PE plasmalogen species in human mammary epithelial stem-like cells (hMEC FL2) after control plasmid transfection

Human mammary epithelial stem-like cells (line FL2) were transfected with a control plasmid expressing luciferase and mCherry, sorted by FACS, and their lipids were extracted and analysed by LC-MS/MS. Ethanolamine plasmalogens (PE P) are ether phospholipids whose synthesis begins in peroxisomes, using enzymes such as GNPAT and AGPS. NADPH-dependent fatty alcohol production feeds this pathway. These cells are the baseline for asking whether G6PD on the peroxisomal membrane supplies NADPH for this pathway.

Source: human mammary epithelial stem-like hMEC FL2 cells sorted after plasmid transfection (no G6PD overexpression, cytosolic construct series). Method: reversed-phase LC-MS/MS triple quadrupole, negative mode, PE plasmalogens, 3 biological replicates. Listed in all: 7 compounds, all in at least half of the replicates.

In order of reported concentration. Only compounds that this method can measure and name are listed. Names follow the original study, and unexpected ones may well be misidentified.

1. PE P-34:1
2. PE P-36:1
3. PE P-36:2
4. PE P-32:1
5. PE P-34:2
6. PE P-38:4
7. PE P-36:4

PE P-34:1 is the leading species, followed by PE P-36:1 and PE P-36:2. Species are given as sums of carbons and double bonds across both chains, so the alkenyl and acyl chains are not resolved. Polyunsaturated forms such as PE P-38:4 and PE P-36:4 are minor.